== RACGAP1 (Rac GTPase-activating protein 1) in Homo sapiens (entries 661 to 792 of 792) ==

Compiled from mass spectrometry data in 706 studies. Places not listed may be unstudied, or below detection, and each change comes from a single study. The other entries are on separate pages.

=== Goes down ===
human VCaP prostate cancer cells after 2 days in hormone-deprived medium | 1 nM R1881 for 28 h vs DMSO | 1.6-fold (n=3)
human VL-17A cells (HepG2 derivative overexpressing alcohol dehydrogenase and CYP2E1) | 100 mM ethanol for 48 h vs untreated | 2.2-fold (n=5)
human WERI-RB1 retinoblastoma cells | etoposide-resistant WERI-ETOR vs parental WERI-RB1 | 1.9-fold (n=5)
human WI-38 fibroblast cells | aging vs control | 20-fold

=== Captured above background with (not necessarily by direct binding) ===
streptavidin pull-downs of biotinylated proteins from CD9-knockout human A549 lung epithelial cells | CD9-TurboID vs cytosolic TurboID, 30 min biotin | 7.5-fold (n=3)
co-immunoprecipitations from human A549-ACE2 cells | anti-SND1 pull-down vs IgG, uninfected cells | 10-fold (n=2)
co-immunoprecipitations from human A549-ACE2 cells | anti-SND1 pull-down vs IgG, SARS-CoV-2 infected cells | 6.8-fold (n=2)
EdU-labelled chromatin pull-downs from human cultured cells | 1 µM EdU vs no EdU | quantified only in 1 µM EdU (n=3)
tagged-bait pull-downs from human Flp-In T-REx 293 cells | ADAR1 p110 wild-type bait vs GFP control bait, no interferon | 110-fold (n=3)
tagged-bait pull-downs from human Flp-In T-REx 293 cells | ADAR1 p150 wild-type bait vs GFP control bait, no interferon | 38-fold (n=2)
tagged-bait pull-downs from human Flp-In T-REx 293 cells | ADAR1 p110 wild-type bait vs GFP control bait, interferon treated | 83-fold (n=3)
tagged-bait pull-downs from human Flp-In T-REx 293 cells | ADAR1 p150 wild-type bait vs GFP control bait, interferon treated | 24-fold (n=3)
anti-HA pull-downs from formaldehyde-crosslinked human HAP1 cells | SRBD1-HA pull-down vs parental cells without HA tag | 2.3-fold (n=4)
streptavidin pull-downs from human HCT116 cells | ZC3H4-TurboID pull-down vs wild-type control pull-down | 2.5-fold (n=5)
anti-GFP pull-downs from human HCT116 cells | TSR1-GFP pull-down vs untagged control | 2.4-fold (n=3)
streptavidin pull-downs of biotinylated proteins from human HEK293 Flp-In T-REx cells expressing Myc-UltraID constructs | full-length RNPS1-UltraID vs NLS-UltraID control | 2.8-fold (n=4)
human HEK293T cells, nucleus proximity-labeling samples | BmTyr with Cu labeling vs untransfected | quantified only in BmTyr Cu (n=3)
human 293T cells | organic solvent extraction of cross-linked nucleic acid-protein complexes vs total cell lysate | 5.2-fold (n=3)
streptavidin-bead pull-downs from human HEK293T cell lysate | nucleosome pull-down vs empty beads | quantified only in nucleosome (n=3)
streptavidin-bead pull-downs from human HEK293T cell lysate | chromatosome (unmodified H1.2) pull-down vs empty beads | quantified only in chromatosome unmodified (n=3)
streptavidin pull-downs of biotinylated proteins from human HEK293T cells expressing miniTurbo fusions | MAFG miniTurbo pull-down (DMSO) vs NLS-miniTurbo control | quantified only in MAFG DMSO (n=2)
anti-FLAG pull-downs from human HEK293T cells | induced MC089-FLAG pull-down vs empty vector pull-down | 9.3-fold (n=4)
anti-HA pull-downs from FBXO31-knockout human HEK293T cells expressing HA-FBXO31(ΔF-box, D334N) vs FBXO31-knockout human HEK293T cells without HA-tagged bait, anti-HA pull-downs | HA-FBXO31(ΔF-box, D334N) pull-down vs no-bait control, untreated cells | quantified only in D334N IP (n=3)
anti-FLAG pull-downs from nuclear extract of human induced pluripotent stem cells | MBD3-3xFLAG pull-down vs untagged control pull-down | quantified only in MBD3-FLAG (n=3)
immunoprecipitates from human JJN3 myeloma cells | anti-DCAF1 pull-down vs IgG pull-down, VPR08 (150)-treated cells | 2.4-fold (n=3)
immunoprecipitates from human JJN3 myeloma cells | anti-DCAF1 pull-down vs IgG pull-down, VPR08 (300)-treated cells | 2-fold (n=3)
ChIP pull-downs of crosslinked chromatin from human Jurkat cells | MYB ChIP vs IgG ChIP, both DMSO-treated | 2.5-fold (n=4)
streptavidin pull-downs with biotinylated monobodies from human K562 cell lysate | AS25 monobody pull-down vs HA4 Y87A control monobody pull-down | quantified only in AS25 (n=3)
BioID streptavidin pull-downs from human melanoma cells | MCAM-BirA*-HA pull-down vs Lyn11-BirA*-HA pull-down | 41-fold (n=3)
streptavidin pull-downs of biotinylated proteins from human RKO cells expressing TurboID-TRIM52 vs streptavidin pull-downs of biotinylated proteins from human RKO cells expressing TurboID-EGFP | TurboID-TRIM52 pull-down vs TurboID-EGFP pull-down, both untreated | 2.4-fold (n=3)
streptavidin pull-downs of biotinylated proteins from human RPE1 cells stably expressing mCherry-p62 | miniTurbo-mCherry-p62 proximity labelling vs mCherry-p62 without miniTurbo | 4.2-fold (n=4)
streptavidin pull-downs from human SH-SY5Y cells stably expressing myc-APEX2-CCNF | APEX2-CCNF biotinylation with biotin-phenol vs without biotin-phenol | quantified only in with biotin-phenol (n=3)
streptavidin pull-downs from human U2OS cell lines stably expressing TurboID constructs | TurboID-PML wild type vs TurboID alone, both with arsenic trioxide | 4.2-fold (n=3)

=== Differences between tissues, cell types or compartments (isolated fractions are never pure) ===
Homo sapiens A549 cells | late vs early endosomes, infected without amphotericin B | 1.8-fold higher (n=3)
Homo sapiens cultured cells | nucleus vs cytoplasm in mock-infected cells | 32-fold higher (n=4)
Homo sapiens | fibroblasts vs iPSCs | 1.3-fold higher (n=3)
Homo sapiens foreskin fibroblasts | nuclear vs cytoplasmic fraction, mock-infected | 3.5-fold higher (n=3)
Homo sapiens | immortalized HCMEC/D3 cells vs primary HBMVEC | 4.1-fold higher (n=3)
Homo sapiens HEK293F cells | nuclear fraction vs cytoplasmic fraction | 12-fold higher (n=4)
human HEK293T cells expressing cleavable epitope-tagged REEP5 | microsomes vs cell lysate | 1.7-fold lower (n=3)
Homo sapiens | HepG2 cells vs PH5CH hepatocytes | 7.8-fold lower (n=3)
Homo sapiens | HT-29 cells vs iPSCs | 2.9-fold higher (n=3)
Homo sapiens | HUVECs vs iPSCs | 7.4-fold lower (n=3)
extracellular vesicles from conditioned medium of human Jurkat cells | 30,000 g pellet vs 10,000 g pellet | 2.2-fold lower (n=3)
extracellular vesicles from conditioned medium of human Jurkat cells | 100,000 g pellet vs 10,000 g pellet | 17-fold lower (n=3)
Homo sapiens | KURAMOCHI vs OVSAHO cells | 2.6-fold lower (n=6)
Homo sapiens | KURAMOCHI vs NIHOVCAR3 cells | 3.1-fold lower (n=6)
Homo sapiens | KURAMOCHI vs CAOV3 cells | 2.5-fold lower (n=6)
extracellular vesicles from human MDA-MB-231 breast cancer cells | MoVes vs small EVs | 8.8-fold higher (n=3)
human neural stem cells | nucleus vs whole cell input | 3.3-fold higher (n=4)
human neural stem cells | nucleus vs cytosol | 5.2-fold higher (n=4)
Homo sapiens | RKO cells vs iPSCs | 1.5-fold higher (n=3)
Homo sapiens | SCC-25 cells vs HSC-6 cells | 2.8-fold lower (n=3)
human SW480 colorectal cancer cells | large extracellular vesicles vs cell lysate | 16-fold higher (n=3)
human SW480 colorectal cancer cells | small membrane-bound remnants vs cell lysate | 430-fold higher (n=3)
human SW620 colorectal cancer cells | small membrane-bound remnants vs cell lysate | 3700-fold higher (n=3)
Homo sapiens trophectoderm stem cells | extracellular vesicles vs whole cell lysate | 7.8-fold higher (n=6)

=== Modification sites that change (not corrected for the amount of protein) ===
K305 acetylation (Q9H0H5): human HAP1 cells | HDAC3 knockout with catalytically inactive HDAC3 vs wild type | 1.3-fold higher (n=3)
S123 phosphorylation (Q9H0H5): human PANC-1 pancreatic carcinoma cells | vvDD-IL2 vaccinia virus infection vs mock | 2.2-fold lower (n=4)
S157 phosphorylation (Q9H0H5): human HaCaT cells | 10% serum (10 min) vs untreated | 4.5-fold lower (n=4)
S185 phosphorylation (Q9H0H5): human PANC-1 pancreatic carcinoma cells | vvDD-IL2 vaccinia virus infection vs mock | 1.4-fold lower (n=4)
S203 phosphorylation (Q9H0H5): human ACHN kidney cancer cells with RICTOR shRNA vs human ACHN kidney cancer cells with scrambled shRNA | RICTOR shRNA vs scrambled shRNA, both after ionizing irradiation | 2.1-fold higher (n=4)
S203 phosphorylation (Q9H0H5): human BL-2 Burkitt lymphoma cells | 30 min anti-IgM stimulation vs unstimulated, both with DMSO solvent | 3.2-fold higher (n=2)
S203 phosphorylation (Q9H0H5): human BT-474 cells | 10% serum (10 min) vs untreated | 1.7-fold higher (n=4)
S203 phosphorylation (Q9H0H5): human DLD-1 cells | 10% serum (10 min) vs untreated | 1.8-fold higher (n=4)
S203 phosphorylation (Q9H0H5): human HaCaT cells | 10% serum (10 min) vs untreated | 1.6-fold higher (n=4)
S203 phosphorylation (Q9H0H5): human HCT116 cells | Salmonella infection (30 min) vs uninfected | 2.2-fold higher (n=3)
S203 phosphorylation (Q9H0H5): human foreskin fibroblast HFF-1 cells | monkeypox virus infection (12 h) vs mock | 3.1-fold lower (n=5)
S203 phosphorylation (Q9H0H5): human foreskin fibroblast HFF-1 cells | monkeypox virus infection (24 h) vs mock | 2.2-fold lower (n=5)
S203 phosphorylation (Q9H0H5): human MIA PaCa-2 pancreatic cancer cells | MRTX1257 (24 h) vs DMSO | 1.3-fold lower (n=4)
S203 phosphorylation (Q9H0H5): human retinal pigment epithelial cells | okadaic acid vs untreated | 1.8-fold higher (n=3)
S203 phosphorylation (Q9H0H5): human RPE-1 retinal pigment epithelial cells | DYRK1A(WT)-SFB overexpression vs parental | 2-fold lower (n=4)
S203 phosphorylation (Q9H0H5): human RPE-1 retinal pigment epithelial cells | kinase-dead DYRK1A(K188R)-SFB vs wild-type DYRK1A-SFB overexpression | 1.7-fold higher (n=4)
S203 phosphorylation (Q9H0H5): human skin-derived mast cells cultured from skin | SCF (8 min) vs untreated | 15-fold higher (n=3)
S203 phosphorylation (Q9H0H5): human skin-derived mast cells cultured from skin | SCF (30 min) vs untreated | 12-fold higher (n=3)
S203 phosphorylation (Q9H0H5): human skin-derived mast cells cultured from foreskin tissue | SCF (8 min) vs untreated | 15-fold higher (n=3)
S203 phosphorylation (Q9H0H5): human skin-derived mast cells cultured from foreskin tissue | SCF (30 min) vs untreated | 12-fold higher (n=3)
S203 phosphorylation (Q9H0H5): human pluripotent stem cells differentiating into cerebral organoids | 8 days vs 0 min of differentiation | 1.6-fold lower (n=4)
S203 phosphorylation (Q9H0H5): human SU-DHL-4 cells | additional 10% serum (10 min) vs untreated | 1.8-fold higher (n=4)
S203 phosphorylation (Q9H0H5): human U937 cells (control clones) | TNF (15 min) vs untreated | 2.8-fold higher (n=7)
S206 phosphorylation (Q9H0H5): human OVCAR5 ovarian cancer cells | cisplatin for 24 h vs untreated, V5-CT45 cells | 1.5-fold higher (n=4)
S206 phosphorylation (Q9H0H5): human pancreatic ductal adenocarcinoma cells | copanlisib plus subasumstat (24 h) vs vehicle control (24 h) | 2.9-fold higher (n=3)
S206 phosphorylation (Q9H0H5): human RPE-1 retinal pigment epithelial cells | DYRK1A(WT)-SFB overexpression vs parental | 2-fold lower (n=4)
S206 phosphorylation (Q9H0H5): human RPE-1 retinal pigment epithelial cells | kinase-dead DYRK1A(K188R)-SFB vs wild-type DYRK1A-SFB overexpression | 1.7-fold higher (n=4)
S214 phosphorylation (Q9H0H5): human HCT116 cells | Salmonella infection (30 min) vs uninfected | 2-fold lower (n=3)
S214 phosphorylation (Q9H0H5): human HCT116 cells | Salmonella infection (2 h) vs uninfected | 2.6-fold lower (n=3)
S214 phosphorylation (Q9H0H5): human PANC-1 pancreatic carcinoma cells | vvDD-IL2 vaccinia virus infection vs mock | 1.4-fold lower (n=4)
S214 phosphorylation (Q9H0H5): human retinal pigment epithelial cells | okadaic acid vs untreated | 2.1-fold higher (n=3)
S257 phosphorylation (Q9H0H5): human RPE1 epithelial cells | DYRK1B-SFB overexpression (doxycycline, 36 h) vs DYRK1B control line | 1.6-fold lower (n=2)
S274 phosphorylation (Q9H0H5): human pluripotent stem cells differentiating into cerebral organoids | 4 days vs 0 min of differentiation | 1.5-fold lower (n=4)
S274 phosphorylation (Q9H0H5): human pluripotent stem cells differentiating into cerebral organoids | 8 days vs 0 min of differentiation | 1.4-fold lower (n=4)
S591 phosphorylation (Q9H0H5): human 59M ovarian cancer cells | carboplatin vs untreated, control siRNA | 4.2-fold lower (n=4)
S591 phosphorylation (Q9H0H5): human 59M ovarian cancer cells | CT45 siRNA vs control siRNA, carboplatin | 4-fold higher (n=4)
S592 phosphorylation (Q9H0H5): human OVCAR-8 ovarian cancer cells | brigatinib (2.5 µM, 24 h) vs untreated | 1.9-fold lower (n=3)
S593 phosphorylation (Q9H0H5): human 59M ovarian cancer cells | CT45 siRNA vs control siRNA, carboplatin | 2.7-fold higher (n=4)
S595 phosphorylation (Q9H0H5): human RPE1 epithelial cells | DYRK1B-SFB overexpression (doxycycline, 36 h) vs DYRK1B control line | 2.8-fold higher (n=2)
S600 and/or T601 phosphorylation (Q9H0H5): human 59M ovarian cancer cells | CT45 siRNA vs control siRNA, untreated | 10-fold higher (n=4)
S628 phosphorylation (Q9H0H5): human BL-2 Burkitt lymphoma cells | 30 min anti-IgM stimulation vs unstimulated, both with DMSO solvent | 3.7-fold lower (n=2)
S628 phosphorylation (Q9H0H5): human PANC-1 pancreatic carcinoma cells | vvDD-IL2 vaccinia virus infection vs mock | 1.8-fold lower (n=4)
S628 phosphorylation (Q9H0H5): human pluripotent stem cells differentiating into cerebral organoids | 4 days vs 0 min of differentiation | 1.3-fold lower (n=4)
S628 phosphorylation (Q9H0H5): human pluripotent stem cells differentiating into cerebral organoids | 8 days vs 0 min of differentiation | 1.4-fold lower (n=4)
S628 phosphorylation (Q9H0H5): human SW-480 colorectal adenocarcinoma cells | LB-100 (4 µM, 12 h) vs untreated | 3.1-fold higher (n=4)
S628 phosphorylation (Q9H0H5): human U251 glioblastoma cells | 10 µM ALGERNON (72 h) vs untreated | 2.1-fold higher (n=4)
T145 phosphorylation (Q9H0H5): human DLD-1 cells | 10% serum (10 min) vs untreated | 2-fold higher (n=4)
T251 phosphorylation (Q9H0H5): human cardiac myocytes (HCM) in culture | 10% serum (10 min) vs untreated | 1.7-fold higher (n=4)
T277 phosphorylation (Q9H0H5): human A549 cells | HBSS starvation (1 h) vs fed DMEM | 2-fold lower (n=6)
T342 phosphorylation (Q9H0H5): human BL-2 Burkitt lymphoma cells | 30 min anti-IgM stimulation vs unstimulated, both with DMSO solvent | 1.4-fold lower (n=2)
T342 phosphorylation (Q9H0H5): human HCT116 cells | Salmonella infection (30 min) vs uninfected | 1.7-fold lower (n=3)
T342 phosphorylation (Q9H0H5): human HCT116 cells | Salmonella infection (2 h) vs uninfected | 2.3-fold lower (n=3)
T342 phosphorylation (Q9H0H5): human HMEC-1 microvascular endothelial cells | cardiac progenitor cell EVs (30 min) vs PBS | 2.3-fold higher (n=3)
T342 phosphorylation (Q9H0H5): human MCF-7 breast cancer cells | FGF4 (1 h) vs untreated | 4.5-fold lower (n=3)
T342 phosphorylation (Q9H0H5): human MIA PaCa-2 pancreatic cancer cells | MRTX1257 (24 h) vs DMSO | 1.9-fold lower (n=4)
T342 phosphorylation (Q9H0H5): human ML-1 cells | 10% serum (10 min) vs untreated | 2.1-fold lower (n=4)
T342 phosphorylation (Q9H0H5): human PANC-1 pancreatic carcinoma cells | vvDD-IL2 vaccinia virus infection vs mock | 2.3-fold lower (n=4)
T342 phosphorylation (Q9H0H5): human RPE1 epithelial cells | DYRK1B-SFB overexpression (doxycycline, 36 h) vs DYRK1B control line | 3.4-fold lower (n=2)
T342 phosphorylation (Q9H0H5): human RPE-1 retinal pigment epithelial cells | DYRK1A(WT)-SFB overexpression vs parental | 3.4-fold lower (n=4)
T342 phosphorylation (Q9H0H5): human RPE-1 retinal pigment epithelial cells | kinase-dead DYRK1A(K188R)-SFB vs wild-type DYRK1A-SFB overexpression | 4-fold higher (n=4)
T342 phosphorylation (Q9H0H5): human SW837 colorectal cancer cells | MRTX1257 (72 h) vs DMSO | 1.5-fold lower (n=4)
T579 phosphorylation (Q9H0H5): human RPE-1 retinal pigment epithelial cells | DYRK1A(WT)-SFB overexpression vs parental | 2.9-fold lower (n=4)
T579 phosphorylation (Q9H0H5): human RPE-1 retinal pigment epithelial cells | kinase-dead DYRK1A(K188R)-SFB vs wild-type DYRK1A-SFB overexpression | 2.5-fold higher (n=4)
T580 phosphorylation (Q9H0H5): human BL-2 Burkitt lymphoma cells | 30 min anti-IgM stimulation vs unstimulated, both with DMSO solvent | 1.8-fold lower (n=2)
T580 phosphorylation (Q9H0H5): human HCT116 cells | Salmonella infection (30 min) vs uninfected | 2.2-fold lower (n=3)
T580 phosphorylation (Q9H0H5): human HCT116 cells | Salmonella infection (2 h) vs uninfected | 2.1-fold lower (n=3)
T580 phosphorylation (Q9H0H5): human MIA PaCa-2 pancreatic cancer cells | MRTX1257 (24 h) vs DMSO | 2.4-fold lower (n=4)
T580 phosphorylation (Q9H0H5): human PANC-1 pancreatic carcinoma cells | vvDD-IL2 vaccinia virus infection vs mock | 2.8-fold lower (n=4)
T580 phosphorylation (Q9H0H5): human pancreatic ductal adenocarcinoma cells | copanlisib (24 h) vs vehicle control (24 h) | 1.7-fold lower (n=3)
T580 phosphorylation (Q9H0H5): human pancreatic ductal adenocarcinoma cells | copanlisib plus subasumstat (24 h) vs vehicle control (24 h) | 1.7-fold lower (n=3)
T580 phosphorylation (Q9H0H5): human SW837 colorectal cancer cells | MRTX1257 (72 h) vs DMSO | 1.3-fold lower (n=4)
T588 phosphorylation (Q9H0H5): human HaCaT cells | 10% serum (10 min) vs untreated | 2.5-fold lower (n=4)
T606 phosphorylation (Q9H0H5): human 59M ovarian cancer cells | CT45 siRNA vs control siRNA, untreated | 1.9-fold higher (n=4)
T606 phosphorylation (Q9H0H5): human SW-480 colorectal adenocarcinoma cells | LB-100 (4 µM, 12 h) vs untreated | 2.5-fold higher (n=4)
Y241 phosphorylation (Q9H0H5): human ML-1 cells | 10% serum (10 min) vs untreated | 1.6-fold lower (n=4)